Title: Xenopus laevis DNA primase (prim1) [Q800A4]

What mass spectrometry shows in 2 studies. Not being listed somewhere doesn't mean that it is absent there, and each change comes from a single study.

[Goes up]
UV-C irradiated DNA vs untreated DNA — sperm chromatin re-isolated from Xenopus laevis egg extract — 4.9× (n=4)
UV-C (2000 J/m2) treated vs untreated sperm chromatin, both in mock-depleted extract — chromatin-bound proteins from sperm chromatin incubated in Xenopus laevis egg extract — 55× (n=4)
Polk depletion vs mock depletion, on UV-C treated sperm chromatin — chromatin-bound proteins from sperm chromatin incubated in Xenopus laevis egg extract — 1.7× (n=4)
Rev1 depletion vs mock depletion, on UV-C treated sperm chromatin — chromatin-bound proteins from sperm chromatin incubated in Xenopus laevis egg extract — 1.5× (n=4)

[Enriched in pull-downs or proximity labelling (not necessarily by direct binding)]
SCAI-C antibody pull-down vs control IgG — antibody pull-downs from Xenopus laevis egg extract — 25× (n=4)